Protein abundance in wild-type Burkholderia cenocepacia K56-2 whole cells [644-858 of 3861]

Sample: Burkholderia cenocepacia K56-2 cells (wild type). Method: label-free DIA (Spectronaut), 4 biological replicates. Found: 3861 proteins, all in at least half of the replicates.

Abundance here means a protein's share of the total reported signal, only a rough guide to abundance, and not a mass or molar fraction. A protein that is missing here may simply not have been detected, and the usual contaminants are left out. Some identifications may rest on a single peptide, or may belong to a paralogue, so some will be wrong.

rank	id	protein	amount (%)
644	B4E7U8	lysine-arginine-ornithine-binding periplasmic protein	0.026
645	B4E6K3	gram-negative porin	0.026
646	B4EIB9	BON domain protein	0.025
647	BceJ2315_62050	UPF0502 protein BceJ2315_62050	0.025
648	B4EBP7	TIGR00255 family protein	0.025
649	B4EGW5	leucine-, isoleucine-, valine-, threonine-, and alanine-binding protein	0.025
650	B4EDG4	mannose-1-phosphate guanylyltransferase/mannose-6-phosphate isomerase	0.025
651	B4E9N1	vitamin B12 dependent methionine synthase, activation domain protein	0.025
652	B4E5F2	RNA-binding protein, YhbY family	0.025
653	BceJ2315_21940	Probable Fe(2+)-trafficking protein	0.025
654	B4ECN5	peptide deformylase	0.025
655	B4EMR6	SnoaL-like domain protein	0.025
656	tmk	Thymidylate kinase	0.025
657	B4EJR0	4-aminobutyrate transaminase	0.025
658	B4E823	Flp pilus assembly protein CpaB	0.025
659	B4EID9	PF12087 family protein	0.025
660	B4EA54	membrane fusogenic activity	0.025
661	B4EAR6	Membrane protein	0.025
662	B4EB26	TIGR00153 family protein	0.025
663	gatA	Glutamyl-tRNA(Gln) amidotransferase subunit A	0.025
664	glmM	Phosphoglucosamine mutase	0.025
665	443603723	gram-negative porin	0.025
666	arcB	Ornithine carbamoyltransferase	0.025
667	upp	Uracil phosphoribosyltransferase	0.025
668	coaD	Phosphopantetheine adenylyltransferase	0.025
669	atpC	ATP synthase epsilon chain	0.025
670	B4EAF7	Uncharacterized protein	0.024
671	hemC	Porphobilinogen deaminase	0.024
672	443591424	MarR family protein	0.024
673	B4EE37	PF03886 family protein, partial	0.024
674	kdsB	3-deoxy-manno-octulosonate cytidylyltransferase	0.024
675	B4EEQ5	zinc carboxypeptidase	0.024
676	tex	Putative transcription accessory protein	0.024
677	B4EES1	putative 2-polyprenyl-6-methoxyphenol 4-hydroxylase	0.024
678	443594661	ribosome-associated GTPase EngA	0.024
679	selD	Selenide, water dikinase	0.024
680	B4EIX5	efflux transporter, RND family, MFP subunit	0.024
681	B4EB32	cysteine synthase B	0.024
682	B4E6D8	DEAD/DEAH box helicase	0.024
683	443605469	putative hypoxanthine phosphoribosyltransferase	0.024
684	B4EKX1	2-methylcitrate synthase/citrate synthase II	0.024
685	B4E832	sigma-54 interaction domain protein	0.024
686	BceJ2315_61450	Putative hydrolase BceJ2315_61450	0.024
687	B4EDV8	Lactonase, 7-bladed beta-propeller domain protein	0.024
688	B4EP04	acyl-CoA dehydrogenase N-terminal domain protein	0.024
689	nadE	NH(3)-dependent NAD(+) synthetase	0.024
690	B4EG01	PF07080 family protein	0.023
691	BCAL1630	DUF695 domain-containing protein	0.023
692	B4EAK6	nicotinate phosphoribosyltransferase	0.023
693	B4EAQ2	SnoaL-like domain protein	0.023
694	BCAL2629	Putative bifunctional protein (Uroporphyrin-III C-methyltransferase and uroporphyrinogen-III synthase transmembrane protein)	0.023
695	B4EII7	KR domain protein	0.023
696	BCAL2984	Cysteine peptidase, family C26	0.023
697	B4E8U6	periplasmic multidrug efflux lipoprotein	0.023
698	lpxD	UDP-3-O-acylglucosamine N-acyltransferase	0.023
699	bpeA	Efflux system transport protein	0.023
700	B4E7Z8	diaminopimelate epimerase	0.023
701	metG	Methionine--tRNA ligase	0.023
702	B4EMB9	Urea amidohydrolase	0.023
703	ileS	Isoleucine--tRNA ligase	0.023
704	B4E6R3	type VI secretion protein, VC_A0107 family	0.023
705	rbsK	Ribokinase	0.023
706	B4EEC0	NADP oxidoreductase coenzyme F420-dependent	0.023
707	rplT	Large ribosomal subunit protein bL20	0.023
708	ubiG	Ubiquinone biosynthesis O-methyltransferase	0.022
709	darP	Dual-action ribosomal maturation protein DarP	0.022
710	ribH	6,7-dimethyl-8-ribityllumazine synthase	0.022
711	BCAS0207	citrate synthase (unknown stereospecificity)	0.022
712	dnaX	DNA polymerase III subunit gamma/tau	0.022
713	aroC	Chorismate synthase	0.022
714	443603847	glutamate synthase subunit beta	0.022
715	B4EEP4	voltage-dependent potassium channel beta subunit	0.022
716	zapD	Cell division protein ZapD	0.022
717	B4E7H8	3-oxoacid CoA-transferase, B subunit	0.022
718	B4EIC8	PHP domain protein	0.022
719	B4ECS9	amidohydrolase family protein	0.022
720	B4EBD5	acyl-CoA dehydrogenase N-terminal domain protein	0.022
721	B4EEY1	barstar	0.022
722	B4EE40	Activator of Hsp90 ATPase homologue 1/2-like C-terminal domain-containing protein	0.022
723	B4ECD7	glycosyltransferase, group 1 family protein	0.022
724	leuA	2-isopropylmalate synthase	0.022
725	B4E7A3	CobW/P47K family protein	0.022
726	B4E632	BolA-like protein	0.022
727	B4E934	glutamine-fructose-6-phosphate transaminase (isomerizing)	0.022
728	BCAL1885	Putative membrane protein	0.022
729	B4E9N2	homocysteine S-methyltransferase	0.021
730	B4E635	histidinol dehydrogenase	0.021
731	B3KYE6	VirC1 protein	0.021
732	B4E8I5	high-potential iron-sulfur protein	0.021
733	B4E8Y4	4-hydroxy-3-methylbut-2-enyl diphosphate reductase	0.021
734	BCAL1503	Segregation and condensation protein B	0.021
735	B4EIL2	gram-negative porin	0.021
736	cheD	Probable chemoreceptor glutamine deamidase CheD	0.021
737	hisF	Imidazole glycerol phosphate synthase subunit HisF	0.021
738	443596150	VacJ-like protein, partial	0.021
739	thrB	Homoserine kinase	0.021
740	guaA	GMP synthase [glutamine-hydrolyzing]	0.021
741	B4E9D2	glutathione S-transferase, C-terminal domain protein	0.021
742	BCAL0506	3',5'-cyclic-nucleotide phosphodiesterase	0.021
743	B4E6E1	phosphoribosylglycinamide formyltransferase 2	0.021
744	443595597	transcriptional regulator, AsnC family	0.021
745	B4ECJ5	PF04314 family protein	0.021
746	accD	Acetyl-coenzyme A carboxylase carboxyl transferase subunit beta	0.021
747	B4EE53	metallopeptidase family M24	0.021
748	B4E8K0	glutathione S-transferase, N-terminal domain protein	0.021
749	folD	Bifunctional protein FolD	0.02
750	B4ELW4	four helix bundle sensory module for signal transduction	0.02
751	obg	GTPase Obg	0.02
752	443591995	GTP cyclohydrolase II	0.02
753	B4EBR7	outer-membrane lipoprotein carrier protein	0.02
754	B4E5S0	iojap-like protein	0.02
755	B4EJR4	methyltransferase domain protein	0.02
756	B4ECV7	BON domain protein	0.02
757	B4E7A9	glutamine amidotransferase, class I	0.02
758	cmk	Cytidylate kinase	0.02
759	B4EMK6	catechol 1,2-dioxygenase	0.02
760	BceJ2315_00010	Putative glutamate--cysteine ligase 2	0.02
761	rpoC	DNA-directed RNA polymerase subunit beta'	0.02
762	B4E7H7	3-oxoacid CoA-transferase, A subunit	0.02
763	B4EPY0	Uncharacterized protein	0.02
764	B4EI98	zinc-binding alcohol dehydrogenase family protein	0.02
765	B4EBT6	DUF1993 domain-containing protein	0.02
766	B4ECP0	succinyldiaminopimelate transaminase	0.02
767	gcvP	Glycine dehydrogenase (decarboxylating)	0.02
768	lexA	LexA repressor	0.02
769	B4EB12	homoserine dehydrogenase	0.02
770	B4E6I8	cell division protein FtsA	0.02
771	glmU	Bifunctional protein GlmU	0.02
772	B4E6J4	UDP-N-acetylmuramoyl-L-alanine--D-glutamate ligase	0.02
773	B4EKC9	glutathione S-transferase, N-terminal domain protein	0.02
774	B4EFK7	amidophosphoribosyltransferase	0.02
775	hisZ	ATP phosphoribosyltransferase regulatory subunit	0.02
776	B4E584	ParB-like protein	0.02
777	B4E7X8	polyphosphate:nucleotide phosphotransferase, PPK2 family	0.02
778	B4EG41	GTP cyclohydrolase I	0.02
779	B4E5Y7	cell division protein FtsZ	0.02
780	BCAL1391	Putative cellulose biosynthesis protein	0.019
781	B4E903	ATP-dependent Clp protease ATP-binding subunit ClpA	0.019
782	B4EAS6	lipopolysaccharide transport periplasmic protein LptA	0.019
783	hisB	Imidazoleglycerol-phosphate dehydratase	0.019
784	B4EP14	transcriptional regulatory protein, C-terminal domain protein	0.019
785	BceJ2315_18610	Nucleoid-associated protein BceJ2315_18610	0.019
786	B4EJI7	cupin domain protein, PF06172 family	0.019
787	B4EKF6	beta-eliminating lyase	0.019
788	B4E5W3	signal recognition particle protein	0.019
789	aroQ	3-dehydroquinate dehydratase	0.019
790	B4EBP9	non-canonical purine NTP pyrophosphatase, RdgB/HAM1 family	0.019
791	B4E5G1	phosphate transport system regulatory protein PhoU	0.019
792	pBCA090	Putative integrase	0.019
793	B4ELD7	hopanoid biosynthesis associated radical SAM protein HpnH	0.019
794	B4E9N7	enoyl-CoA hydratase/isomerase family protein	0.019
795	B4E705	methylmalonate-semialdehyde dehydrogenase (acylating)	0.019
796	B4E5V0	acetyl-CoA carboxylase biotin carboxyl carrier protein subunit, partial	0.019
797	B4EC51	muramoyltetrapeptide carboxypeptidase	0.019
798	BCAL0472	Two-component regulatory system, response regulator protein	0.019
799	B4EEC8	flavin reductase, partial	0.019
800	ubiE	Ubiquinone/menaquinone biosynthesis C-methyltransferase UbiE	0.019
801	argS	Arginine--tRNA ligase	0.019
802	B4E8R8	Uncharacterized protein	0.019
803	B4EC34	PF07311 family protein	0.019
804	betB	Betaine aldehyde dehydrogenase	0.019
805	BCAL3081	Uncharacterized protein	0.019
806	B4EJQ5	purine nucleoside permease	0.019
807	B4E605	ABC transporter, solute-binding protein	0.019
808	B4EEY3	putative phosphate acetyltransferase	0.019
809	B4EAE2	ABC transporter, ATP-binding protein	0.019
810	B4ECY6	PF11780 family protein	0.019
811	B4EDW7	glutamine synthetase, catalytic domain protein	0.019
812	B4EE76	receptor family ligand-binding region	0.019
813	nusB	Transcription antitermination protein NusB	0.019
814	443600270	thiamine pyrophosphate enzyme, N-terminal TPP binding domain protein	0.018
815	B4EJM7	oxidoreductase, zinc-binding dehydrogenase family protein	0.018
816	B4E6G3	Spermidine synthase	0.018
817	aroA	3-phosphoshikimate 1-carboxyvinyltransferase	0.018
818	dadX	Alanine racemase	0.018
819	BCAM0888	CHAD domain-containing protein	0.018
820	B4EDU9	exodeoxyribonuclease III	0.018
821	B4EF09	bacterial transcription activator, effector-binding domain protein	0.018
822	B4E7V5	thioredoxin domain protein	0.018
823	B4EK36	alpha,alpha-trehalose-phosphate synthase (UDP-forming)	0.018
824	B4ENF6	Helicase	0.018
825	B4ELW9	MerR family regulatory protein	0.018
826	B4E833	PF11180 family protein	0.018
827	B4EPR4	Lactonase, 7-bladed beta-propeller domain protein	0.018
828	B4EFC4	glutathione S-transferase, C-terminal domain protein	0.018
829	B4EJH6	ornithine cyclodeaminase	0.018
830	hprK	HPr kinase/phosphorylase	0.018
831	B4EJ35	Metal ABC transporter ATPase	0.018
832	B4E9R0	lipoyl synthase	0.018
833	BCAS0675	Uncharacterized protein	0.018
834	443599107	hydroxyacylglutathione hydrolase	0.018
835	B4EAH8	sigma E factor regulatory protein RseB	0.017
836	B4EAR9	ATP-dependent protease La (LON) domain protein	0.017
837	B4EFL1	NAD dependent epimerase/dehydratase family protein	0.017
838	B4EJ62	RbsD/FucU transport family protein	0.017
839	443605818	putative lysophospholipase	0.017
840	B4E7B0	anthranilate synthase component I	0.017
841	B4E5V1	acetyl-CoA carboxylase, biotin carboxylase subunit	0.017
842	B4EQJ3	transcriptional regulator, LuxR family	0.017
843	BCAM1999	Short chain dehydrogenase	0.017
844	B4EII4	oxidoreductase, FAD/FMN dependent	0.017
845	minC	Probable septum site-determining protein MinC	0.017
846	BCAL2604	Uncharacterized protein	0.017
847	B4EAM7	exonuclease	0.017
848	B4E6I1	DNA topoisomerase IV, B subunit	0.017
849	B4E5Y6	redoxin	0.017
850	B4E5N6	acetolactate synthase, small subunit	0.017
851	B4E8T1	ABC transporter, ATP-binding protein	0.017
852	queF	NADPH-dependent 7-cyano-7-deazaguanine reductase	0.017
853	B4EB37	tetratricopeptide repeat protein	0.017
854	B4EFJ1	3-isopropylmalate dehydratase, large subunit	0.017
855	B4EBE5	organic solvent tolerance protein	0.017
856	B4ECL3	hopanoid biosynthesis associated radical SAM protein HpnJ	0.017
857	B4ECN2	methionine aminopeptidase, type I	0.017
858	B4EKU2	FAH family protein	0.017